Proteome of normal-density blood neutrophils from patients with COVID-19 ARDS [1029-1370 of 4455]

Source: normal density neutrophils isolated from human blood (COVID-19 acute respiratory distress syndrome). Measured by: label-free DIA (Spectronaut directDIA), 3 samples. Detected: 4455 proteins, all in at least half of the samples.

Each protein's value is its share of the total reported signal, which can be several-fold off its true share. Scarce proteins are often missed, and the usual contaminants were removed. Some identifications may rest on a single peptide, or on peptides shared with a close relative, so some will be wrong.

1029. SRGN (Serglycin) — 44 ppm
1030. PSMD12 (26S proteasome non-ATPase regulatory subunit 12) — 44 ppm
1031. SRRT (Serrate RNA effector molecule homolog) — 44 ppm
1032. GLB1 (Beta-galactosidase) — 44 ppm
1033. FPR1 (fMet-Leu-Phe receptor) — 44 ppm
1034. RPL13A (Large ribosomal subunit protein uL13) — 44 ppm
1035. TPM1 (Tropomyosin alpha-1 chain) — 44 ppm
1036. TRIM21 (E3 ubiquitin-protein ligase TRIM21) — 44 ppm
1037. FAM107B (Protein FAM107B) — 44 ppm
1038. ADPGK (ADP-dependent glucokinase) — 43 ppm
1039. ELAVL1 (ELAV-like protein 1) — 43 ppm
1040. UBLCP1 (Ubiquitin-like domain-containing CTD phosphatase 1) — 43 ppm
1041. AKR7A2 (Aflatoxin B1 aldehyde reductase member 2) — 43 ppm
1042. ATP5F1C (ATP synthase F(1) complex subunit gamma, mitochondrial) — 43 ppm
1043. GOT1 (Aspartate aminotransferase, cytoplasmic) — 43 ppm
1044. ALPL (Alkaline phosphatase, tissue-nonspecific isozyme) — 43 ppm
1045. UBE2V1 (Ubiquitin-conjugating enzyme E2 variant 1) — 43 ppm
1046. GLRX (Glutaredoxin-1) — 43 ppm
1047. ALDH3B1 (Aldehyde dehydrogenase family 3 member B1) — 43 ppm
1048. ERLIN1 (Erlin-1) — 43 ppm
1049. UBA7 (Ubiquitin-like modifier-activating enzyme 7) — 43 ppm
1050. ADAM10 (Disintegrin and metalloproteinase domain-containing protein 10) — 43 ppm
1051. VSIR (V-type immunoglobulin domain-containing suppressor of T-cell activation) — 42 ppm
1052. SNRPE (Small nuclear ribonucleoprotein E) — 42 ppm
1053. PTPN1 (Tyrosine-protein phosphatase non-receptor type 1) — 42 ppm
1054. FKBP3 (Peptidyl-prolyl cis-trans isomerase FKBP3) — 42 ppm
1055. RPS19 (Small ribosomal subunit protein eS19) — 42 ppm
1056. FKBP4 (Peptidyl-prolyl cis-trans isomerase FKBP4) — 42 ppm
1057. ESYT2 (Extended synaptotagmin-2) — 41 ppm
1058. ACIN1 (Apoptotic chromatin condensation inducer in the nucleus) — 41 ppm
1059. RPS12 (Small ribosomal subunit protein eS12) — 41 ppm
1060. TTLL12 (Tubulin--tyrosine ligase-like protein 12) — 41 ppm
1061. ETFA (Electron transfer flavoprotein subunit alpha, mitochondrial) — 41 ppm
1062. ASAP1 (Arf-GAP with SH3 domain, ANK repeat and PH domain-containing protein 1) — 41 ppm
1063. HADH (Hydroxyacyl-coenzyme A dehydrogenase, mitochondrial) — 41 ppm
1064. SVIL (Supervillin) — 41 ppm
1065. COPG2 (Coatomer subunit gamma-2) — 41 ppm
1066. ALOX15 (Polyunsaturated fatty acid lipoxygenase ALOX15) — 41 ppm
1067. ACO2 (Aconitate hydratase, mitochondrial) — 41 ppm
1068. RAD23B (UV excision repair protein RAD23 homolog B) — 41 ppm
1069. RPL22 (Large ribosomal subunit protein eL22) — 41 ppm
1070. RPL23A (Large ribosomal subunit protein uL23) — 41 ppm
1071. CNPY3 (Protein canopy homolog 3) — 41 ppm
1072. CUL3 (Cullin-3) — 40 ppm
1073. THRAP3 (Thyroid hormone receptor-associated protein 3) — 40 ppm
1074. GLA (Alpha-galactosidase A) — 40 ppm
1075. CD59 (CD59 glycoprotein) — 40 ppm
1076. SCAMP2 (Secretory carrier-associated membrane protein 2) — 40 ppm
1077. CYBC1 (Cytochrome b-245 chaperone 1) — 40 ppm
1078. SNX27 (Sorting nexin-27) — 40 ppm
1079. IPO5 (Importin-5) — 40 ppm
1080. SNX1 (Sorting nexin-1) — 40 ppm
1081. NUTF2 (Nuclear transport factor 2) — 40 ppm
1082. AIF1 (Allograft inflammatory factor 1) — 40 ppm
1083. PTPN11 (Tyrosine-protein phosphatase non-receptor type 11) — 40 ppm
1084. CLTA (Clathrin light chain A) — 40 ppm
1085. NADSYN1 (Glutamine-dependent NAD(+) synthetase) — 40 ppm
1086. WASF2 (Actin-binding protein WASF2) — 40 ppm
1087. CCAR2 (Cell cycle and apoptosis regulator protein 2) — 40 ppm
1088. SET (Protein SET) — 40 ppm
1089. PKN1 (Serine/threonine-protein kinase N1) — 40 ppm
1090. OSBPL8 (Oxysterol-binding protein-related protein 8) — 40 ppm
1091. TMEM43 (Transmembrane protein 43) — 40 ppm
1092. IMMT (MICOS complex subunit MIC60) — 40 ppm
1093. PARP9 (Protein mono-ADP-ribosyltransferase PARP9) — 40 ppm
1094. VAMP3 (Vesicle-associated membrane protein 3) — 40 ppm
1095. PSAP (Prosaposin) — 40 ppm
1096. SNRPA (U1 small nuclear ribonucleoprotein A) — 39 ppm
1097. RPL26 (Large ribosomal subunit protein uL24) — 39 ppm
1098. EIF3L (Eukaryotic translation initiation factor 3 subunit L) — 39 ppm
1099. NUCB2 (Nucleobindin-2) — 39 ppm
1100. PPP1CB (Serine/threonine-protein phosphatase PP1-beta catalytic subunit) — 39 ppm
1101. RIPOR2 (Rho family-interacting cell polarization regulator 2) — 39 ppm
1102. FKBP15 (FK506-binding protein 15) — 39 ppm
1103. DNM1L (Dynamin-1-like protein) — 39 ppm
1104. GLOD4 (Glyoxalase domain-containing protein 4) — 39 ppm
1105. GART (Trifunctional purine biosynthetic protein adenosine-3) — 39 ppm
1106. RPL23 (Large ribosomal subunit protein uL14) — 39 ppm
1107. REEP5 (Receptor expression-enhancing protein 5) — 39 ppm
1108. ADISSP (Adipose-secreted signaling protein) — 39 ppm
1109. EIF3B (Eukaryotic translation initiation factor 3 subunit B) — 39 ppm
1110. PSMD13 (26S proteasome non-ATPase regulatory subunit 13) — 39 ppm
1111. ANKFY1 (Rabankyrin-5) — 38 ppm
1112. IMPA1 (Inositol monophosphatase 1) — 38 ppm
1113. RPL10 (Large ribosomal subunit protein uL16) — 38 ppm
1114. PPP1R7 (Protein phosphatase 1 regulatory subunit 7) — 38 ppm
1115. SNAP23 (Synaptosomal-associated protein 23) — 38 ppm
1116. TXNRD1 (Thioredoxin reductase 1, cytoplasmic) — 38 ppm
1117. CDV3 (Protein CDV3 homolog) — 38 ppm
1118. ALDH9A1 (4-trimethylaminobutyraldehyde dehydrogenase) — 38 ppm
1119. DGKA (Diacylglycerol kinase alpha) — 38 ppm
1120. NUDT21 (Cleavage and polyadenylation specificity factor subunit 5) — 38 ppm
1121. FH (Fumarate hydratase, mitochondrial) — 38 ppm
1122. BID (BH3-interacting domain death agonist) — 38 ppm
1123. NANS (N-acetylneuraminate-9-phosphate synthase) — 38 ppm
1124. SSB (Lupus La protein) — 38 ppm
1125. TOLLIP (Toll-interacting protein) — 38 ppm
1126. DECR1 (2,4-dienoyl-CoA reductase [(3E)-enoyl-CoA-producing], mitochondrial) — 38 ppm
1127. ADGRE3 (Adhesion G protein-coupled receptor E3) — 38 ppm
1128. DNAJB11 (DnaJ homolog subfamily B member 11) — 38 ppm
1129. CCDC22 (Coiled-coil domain-containing protein 22) — 37 ppm
1130. DTX3L (E3 ubiquitin-protein ligase DTX3L) — 37 ppm
1131. AP3M1 (AP-3 complex subunit mu-1) — 37 ppm
1132. ATAD3C (ATPase family AAA domain-containing protein 3C) — 37 ppm
1133. CD47 (Leukocyte surface antigen CD47) — 37 ppm
1134. EIF4G2 (Eukaryotic translation initiation factor 4 gamma 2) — 37 ppm
1135. SF1 (Splicing factor 1) — 37 ppm
1136. NSFL1C (NSFL1 cofactor p47) — 37 ppm
1137. CNPY2 (Protein canopy homolog 2) — 37 ppm
1138. STRN (Striatin) — 37 ppm
1139. CNDP2 (Cytosolic non-specific dipeptidase) — 37 ppm
1140. STXBP5 (Syntaxin-binding protein 5) — 37 ppm
1141. TOR1A (Torsin-1A) — 37 ppm
1142. RAD21 (Double-strand-break repair protein rad21 homolog) — 37 ppm
1143. PSMC5 (26S proteasome regulatory subunit 8) — 37 ppm
1144. PLCB2 (1-phosphatidylinositol 4,5-bisphosphate phosphodiesterase beta-2) — 37 ppm
1145. RPS10 (Small ribosomal subunit protein eS10) — 37 ppm
1146. GNB4 (Guanine nucleotide-binding protein subunit beta-4) — 37 ppm
1147. ATP5MF (ATP synthase F(0) complex subunit f, mitochondrial) — 36 ppm
1148. RAP2C (Ras-related protein Rap-2c) — 36 ppm
1149. OAS1 (2'-5'-oligoadenylate synthase 1) — 36 ppm
1150. DAZAP1 (DAZ-associated protein 1) — 36 ppm
1151. PSMD6 (26S proteasome non-ATPase regulatory subunit 6) — 36 ppm
1152. RPA1 (Replication protein A 70 kDa DNA-binding subunit) — 36 ppm
1153. ADH5 (Alcohol dehydrogenase class-3) — 36 ppm
1154. KARS1 (Lysine--tRNA ligase) — 36 ppm
1155. RGS14 (Regulator of G-protein signaling 14) — 36 ppm
1156. STIM1 (Stromal interaction molecule 1) — 36 ppm
1157. PRDX2 (Peroxiredoxin-2) — 36 ppm
1158. SFXN1 (Sideroflexin-1) — 36 ppm
1159. SLC44A2 (Choline transporter-like protein 2) — 36 ppm
1160. TXNDC17 (Thioredoxin domain-containing protein 17) — 36 ppm
1161. USP14 (Ubiquitin carboxyl-terminal hydrolase 14) — 36 ppm
1162. VNN1 (Pantetheinase) — 36 ppm
1163. PBXIP1 (Pre-B-cell leukemia transcription factor-interacting protein 1) — 36 ppm
1164. USP9X (Ubiquitin carboxyl-terminal hydrolase 9X) — 36 ppm
1165. LARP7 (La-related protein 7) — 36 ppm
1166. UBE2D2 (Ubiquitin-conjugating enzyme E2 D2) — 36 ppm
1167. SYPL1 (Synaptophysin-like protein 1) — 36 ppm
1168. API5 (Apoptosis inhibitor 5) — 36 ppm
1169. HMGA1 (High mobility group protein HMG-I/HMG-Y) — 35 ppm
1170. AIFM1 (Apoptosis-inducing factor 1, mitochondrial) — 35 ppm
1171. SRP9 (Signal recognition particle 9 kDa protein) — 35 ppm
1172. SRSF6 (Serine/arginine-rich splicing factor 6) — 35 ppm
1173. LIMS1 (LIM and senescent cell antigen-like-containing domain protein 1) — 35 ppm
1174. CELF2 (CUGBP Elav-like family member 2) — 35 ppm
1175. ARF4 (ADP-ribosylation factor 4) — 35 ppm
1176. SRPRB (Signal recognition particle receptor subunit beta) — 35 ppm
1177. PRKACA (cAMP-dependent protein kinase catalytic subunit alpha) — 35 ppm
1178. GSS (Glutathione synthetase) — 35 ppm
1179. PPP1R18 (Phostensin) — 35 ppm
1180. TMEM33 (Transmembrane protein 33) — 35 ppm
1181. RPS14 (Small ribosomal subunit protein uS11) — 35 ppm
1182. SEMA4A (Semaphorin-4A) — 35 ppm
1183. SMARCC2 (SWI/SNF complex subunit SMARCC2) — 35 ppm
1184. HDAC1 (Histone deacetylase 1) — 35 ppm
1185. FBL (rRNA 2'-O-methyltransferase fibrillarin) — 35 ppm
1186. FUS (RNA-binding protein FUS) — 35 ppm
1187. PPP3CA (Protein phosphatase 3 catalytic subunit alpha) — 34 ppm
1188. PACSIN2 (Protein kinase C and casein kinase substrate in neurons protein 2) — 34 ppm
1189. COPS4 (COP9 signalosome complex subunit 4) — 34 ppm
1190. SNX2 (Sorting nexin-2) — 34 ppm
1191. DNAJC3 (DnaJ homolog subfamily C member 3) — 34 ppm
1192. TIMP2 (Metalloproteinase inhibitor 2) — 34 ppm
1193. HVCN1 (Voltage-gated hydrogen channel 1) — 34 ppm
1194. PRKAR2A (cAMP-dependent protein kinase type II-alpha regulatory subunit) — 34 ppm
1195. NCSTN (Nicastrin) — 34 ppm
1196. STX3 (Syntaxin-3) — 34 ppm
1197. PDCD10 (Programmed cell death protein 10) — 34 ppm
1198. LRCH4 (Leucine-rich repeat and calponin homology domain-containing protein 4) — 34 ppm
1199. LTB4R (Leukotriene B4 receptor 1) — 34 ppm
1200. SF3A1 (Splicing factor 3A subunit 1) — 34 ppm
1201. HSPH1 (Heat shock protein 105 kDa) — 34 ppm
1202. PHKB (Phosphorylase b kinase regulatory subunit beta) — 34 ppm
1203. TARDBP (TAR DNA-binding protein 43) — 34 ppm
1204. PTPN12 (Tyrosine-protein phosphatase non-receptor type 12) — 34 ppm
1205. PICALM (Phosphatidylinositol-binding clathrin assembly protein) — 34 ppm
1206. HM13 (Signal peptide peptidase) — 34 ppm
1207. NUP93 (Nuclear pore complex protein Nup93) — 34 ppm
1208. ACTR1A (Alpha-centractin) — 33 ppm
1209. FASN (Fatty acid synthase) — 33 ppm
1210. FPR2 (N-formyl peptide receptor 2) — 33 ppm
1211. HNRNPH2 (Heterogeneous nuclear ribonucleoprotein H2) — 33 ppm
1212. SEPTIN6 (Septin-6) — 33 ppm
1213. MTCH2 (Mitochondrial carrier homolog 2) — 33 ppm
1214. BAX (Apoptosis regulator BAX) — 33 ppm
1215. DEFA3 (Neutrophil defensin 3) — 33 ppm
1216. COPS3 (COP9 signalosome complex subunit 3) — 33 ppm
1217. OTUB1 (Ubiquitin thioesterase OTUB1) — 33 ppm
1218. SMAP2 (Stromal membrane-associated protein 2) — 33 ppm
1219. EIF3F (Eukaryotic translation initiation factor 3 subunit F) — 33 ppm
1220. PPP2R1B (Serine/threonine-protein phosphatase 2A 65 kDa regulatory subunit A beta isoform) — 33 ppm
1221. GPAT3 (Glycerol-3-phosphate acyltransferase 3) — 33 ppm
1222. CPT1A (Carnitine O-palmitoyltransferase 1, liver isoform) — 33 ppm
1223. ATP5PB (ATP synthase peripheral stalk subunit b, mitochondrial) — 33 ppm
1224. RPIA (Ribose-5-phosphate isomerase) — 33 ppm
1225. LARS1 (Leucine--tRNA ligase, cytoplasmic) — 33 ppm
1226. TMCO1 (Calcium load-activated calcium channel) — 33 ppm
1227. ATP11B (Phospholipid-transporting ATPase IF) — 33 ppm
1228. RGS19 (Regulator of G-protein signaling 19) — 33 ppm
1229. COX6C (Cytochrome c oxidase subunit 6C) — 32 ppm
1230. RPS20 (Small ribosomal subunit protein uS10) — 32 ppm
1231. ACSL3 (Fatty acid CoA ligase Acsl3) — 32 ppm
1232. GRHPR (Glyoxylate reductase/hydroxypyruvate reductase) — 32 ppm
1233. CRKL (Crk-like protein) — 32 ppm
1234. PIK3R1 (Phosphatidylinositol 3-kinase regulatory subunit alpha) — 32 ppm
1235. MAP1S (Microtubule-associated protein 1S) — 32 ppm
1236. AP3D1 (AP-3 complex subunit delta-1) — 32 ppm
1237. CD14 (Monocyte differentiation antigen CD14) — 32 ppm
1238. BSG (Basigin) — 32 ppm
1239. KHDRBS1 (KH domain-containing, RNA-binding, signal transduction-associated protein 1) — 32 ppm
1240. USP7 (Ubiquitin carboxyl-terminal hydrolase 7) — 32 ppm
1241. PCYOX1 (Prenylcysteine oxidase 1) — 32 ppm
1242. TXNDC5 (Thioredoxin domain-containing protein 5) — 31 ppm
1243. DCPS (m7GpppX diphosphatase) — 31 ppm
1244. FHIT (Bis(5'-adenosyl)-triphosphatase) — 31 ppm
1245. SLC27A2 (Long-chain fatty acid transport protein 2) — 31 ppm
1246. TAF15 (TATA-binding protein-associated factor 2N) — 31 ppm
1247. HSPA6 (Heat shock 70 kDa protein 6) — 31 ppm
1248. GALNS (N-acetylgalactosamine-6-sulfatase) — 31 ppm
1249. STEAP4 (Metalloreductase STEAP4) — 31 ppm
1250. ARF6 (ADP-ribosylation factor 6) — 31 ppm
1251. PFAS (Phosphoribosylformylglycinamidine synthase) — 31 ppm
1252. HSP90AA4P (Putative heat shock protein HSP 90-alpha A4) — 31 ppm
1253. ASPH (Aspartyl/asparaginyl beta-hydroxylase) — 31 ppm
1254. RPL30 (Large ribosomal subunit protein eL30) — 31 ppm
1255. MOSPD2 (Motile sperm domain-containing protein 2) — 31 ppm
1256. HTATIP2 (Protein HTATIP2) — 31 ppm
1257. WASHC5 (WASH complex subunit 5) — 31 ppm
1258. PSMC4 (26S proteasome regulatory subunit 6B) — 31 ppm
1259. LAMTOR3 (Ragulator complex protein LAMTOR3) — 31 ppm
1260. ATP6V0A1 (V-type proton ATPase 116 kDa subunit a 1) — 31 ppm
1261. HARS1 (Histidine--tRNA ligase, cytoplasmic) — 31 ppm
1262. STAG2 (Cohesin subunit SA-2) — 31 ppm
1263. BUB3 (Mitotic checkpoint protein BUB3) — 31 ppm
1264. MANBA (Beta-mannosidase) — 31 ppm
1265. RPS23 (Small ribosomal subunit protein uS12) — 30 ppm
1266. PPM1F (Protein phosphatase 1F) — 30 ppm
1267. DLST (Dihydrolipoyllysine-residue succinyltransferase component of 2-oxoglutarate dehydrogenase complex, mitochondrial) — 30 ppm
1268. RAP1A (Ras-related protein Rap-1A) — 30 ppm
1269. SEC24C (Protein transport protein Sec24C) — 30 ppm
1270. YBX1 (Y-box-binding protein 1) — 30 ppm
1271. ATP6V1H (V-type proton ATPase subunit H) — 30 ppm
1272. SYNGR2 (Synaptogyrin-2) — 30 ppm
1273. TRAPPC4 (Trafficking protein particle complex subunit 4) — 30 ppm
1274. NUP210 (Nuclear pore membrane glycoprotein 210) — 30 ppm
1275. ASCC3 (Activating signal cointegrator 1 complex subunit 3) — 30 ppm
1276. PSMD5 (26S proteasome non-ATPase regulatory subunit 5) — 30 ppm
1277. RPL18 (Large ribosomal subunit protein eL18) — 30 ppm
1278. MAPKAPK2 (MAP kinase-activated protein kinase 2) — 30 ppm
1279. SRRM2 (Serine/arginine repetitive matrix protein 2) — 30 ppm
1280. DYNC1LI1 (Cytoplasmic dynein 1 light intermediate chain 1) — 30 ppm
1281. ANXA2 (Annexin A2) — 30 ppm
1282. RASGRP2 (RAS guanyl-releasing protein 2) — 30 ppm
1283. PGP (Glycerol-3-phosphate phosphatase) — 30 ppm
1284. SUGT1 (Protein SGT1 homolog) — 30 ppm
1285. LILRB3 (Leukocyte immunoglobulin-like receptor subfamily B member 3) — 30 ppm
1286. EIF6 (Eukaryotic translation initiation factor 6) — 30 ppm
1287. ZC3HAV1 (Zinc finger CCCH-type antiviral protein 1) — 30 ppm
1288. ALAD (Delta-aminolevulinic acid dehydratase) — 30 ppm
1289. MTA2 (Metastasis-associated protein MTA2) — 30 ppm
1290. GNPDA1 (Glucosamine-6-phosphate deaminase 1) — 30 ppm
1291. CYB5R1 (NADH-cytochrome b5 reductase 1) — 30 ppm
1292. DDX46 (Probable ATP-dependent RNA helicase DDX46) — 30 ppm
1293. RPS5 (Small ribosomal subunit protein uS7) — 30 ppm
1294. GIT2 (ARF GTPase-activating protein GIT2) — 30 ppm
1295. GMPPB (Mannose-1-phosphate guanylyltransferase catalytic subunit beta) — 30 ppm
1296. ADSL (Adenylosuccinate lyase) — 29 ppm
1297. TM9SF2 (Transmembrane 9 superfamily member 2) — 29 ppm
1298. C3 (Complement C3) — 29 ppm
1299. PRMT5 (Protein arginine N-methyltransferase 5) — 29 ppm
1300. LRRC59 (Leucine-rich repeat-containing protein 59) — 29 ppm
1301. MTAP (S-methyl-5'-thioadenosine phosphorylase) — 29 ppm
1302. ARL8A (ADP-ribosylation factor-like protein 8A) — 29 ppm
1303. SLC16A3 (Monocarboxylate transporter 4) — 29 ppm
1304. RPL9 (Large ribosomal subunit protein uL6) — 29 ppm
1305. GLO1 (Lactoylglutathione lyase) — 29 ppm
1306. WDFY1 (WD repeat and FYVE domain-containing protein 1) — 29 ppm
1307. PHGDH (D-3-phosphoglycerate dehydrogenase) — 29 ppm
1308. FERMT1 (Fermitin family homolog 1) — 29 ppm
1309. RPL27A (Large ribosomal subunit protein uL15) — 29 ppm
1310. RRBP1 (Ribosome-binding protein 1) — 29 ppm
1311. SLCO4C1 (Solute carrier organic anion transporter family member 4C1) — 29 ppm
1312. FKBP2 (Peptidyl-prolyl cis-trans isomerase FKBP2) — 29 ppm
1313. ATP6V1C1 (V-type proton ATPase subunit C 1) — 29 ppm
1314. SNU13 (NHP2-like protein 1) — 29 ppm
1315. RANBP2 (E3 SUMO-protein ligase RanBP2) — 29 ppm
1316. CTSB (Cathepsin B) — 29 ppm
1317. MAPKAPK3 (MAP kinase-activated protein kinase 3) — 29 ppm
1318. VTA1 (Vacuolar protein sorting-associated protein VTA1 homolog) — 29 ppm
1319. HK2 (Hexokinase-2) — 29 ppm
1320. ALDH16A1 (Aldehyde dehydrogenase family 16 member A1) — 28 ppm
1321. MYH10 (Myosin-10) — 28 ppm
1322. AMPD2 (AMP deaminase 2) — 28 ppm
1323. NOP58 (Nucleolar protein 58) — 28 ppm
1324. PAG1 (Phosphoprotein associated with glycosphingolipid-enriched microdomains 1) — 28 ppm
1325. HIP1 (Huntingtin-interacting protein 1) — 28 ppm
1326. MAGOHB (Protein mago nashi homolog 2) — 28 ppm
1327. SMARCA2 (SWI/SNF-related matrix-associated actin-dependent regulator of chromatin subfamily A member 2) — 28 ppm
1328. FGL2 (Fibroleukin) — 28 ppm
1329. STT3B (Dolichyl-diphosphooligosaccharide--protein glycosyltransferase subunit STT3B) — 28 ppm
1330. NUP205 (Nuclear pore complex protein Nup205) — 28 ppm
1331. GBP1 (Guanylate-binding protein 1) — 28 ppm
1332. PSMD8 (26S proteasome non-ATPase regulatory subunit 8) — 28 ppm
1333. SNRPGP15/SNRPG (Putative small nuclear ribonucleoprotein G-like protein 15) — 28 ppm
1334. NOP56 (Nucleolar protein 56) — 28 ppm
1335. P0DOX7 (Immunoglobulin kappa light chain) — 28 ppm
1336. SEC63 (Translocation protein SEC63 homolog) — 28 ppm
1337. PAFAH1B2 (Platelet-activating factor acetylhydrolase IB subunit alpha2) — 28 ppm
1338. DCXR (L-xylulose reductase) — 28 ppm
1339. GET3 (ATPase GET3) — 28 ppm
1340. XPNPEP1 (Xaa-Pro aminopeptidase 1) — 28 ppm
1341. MOB3A (MOB kinase activator 3A) — 28 ppm
1342. RPL17 (Large ribosomal subunit protein uL22) — 28 ppm
1343. MGST2 (Microsomal glutathione S-transferase 2) — 28 ppm
1344. PSPC1 (Paraspeckle component 1) — 28 ppm
1345. ATP6V0C (V-type proton ATPase 16 kDa proteolipid subunit c) — 28 ppm
1346. LONP1 (Lon protease homolog, mitochondrial) — 28 ppm
1347. PPA2 (Inorganic pyrophosphatase 2, mitochondrial) — 28 ppm
1348. VRK1 (Serine/threonine-protein kinase VRK1) — 28 ppm
1349. HMGN1 (Non-histone chromosomal protein HMG-14) — 28 ppm
1350. NARS1 (Asparagine--tRNA ligase, cytoplasmic) — 28 ppm
1351. TBC1D10C (Carabin) — 27 ppm
1352. CD55 (Complement decay-accelerating factor) — 27 ppm
1353. RASGRP4 (RAS guanyl-releasing protein 4) — 27 ppm
1354. RPS6KA3 (Ribosomal protein S6 kinase alpha-3) — 27 ppm
1355. PIK3CD (Phosphatidylinositol 4,5-bisphosphate 3-kinase catalytic subunit delta isoform) — 27 ppm
1356. SUCLG1 (Succinate--CoA ligase [ADP/GDP-forming] subunit alpha, mitochondrial) — 27 ppm
1357. ACTL6A (Actin-like protein 6A) — 27 ppm
1358. UBE2D1 (Ubiquitin-conjugating enzyme E2 D1) — 27 ppm
1359. GCN1 (Stalled ribosome sensor GCN1) — 27 ppm
1360. PDLIM7 (PDZ and LIM domain protein 7) — 27 ppm
1361. KPNA4 (Importin subunit alpha-3) — 27 ppm
1362. ECHS1 (Enoyl-CoA hydratase, mitochondrial) — 27 ppm
1363. RAB24 (Ras-related protein Rab-24) — 27 ppm
1364. PRKAA1 (5'-AMP-activated protein kinase catalytic subunit alpha-1) — 27 ppm
1365. PAPSS1 (Bifunctional 3'-phosphoadenosine 5'-phosphosulfate synthase 1) — 27 ppm
1366. SNX5 (Sorting nexin-5) — 27 ppm
1367. MAP2K2 (Dual specificity mitogen-activated protein kinase kinase 2) — 27 ppm
1368. AARS1 (Alanine--tRNA ligase, cytoplasmic) — 27 ppm
1369. CHMP2A (Charged multivesicular body protein 2a) — 27 ppm
1370. PIK3AP1 (Phosphoinositide 3-kinase adapter protein 1) — 27 ppm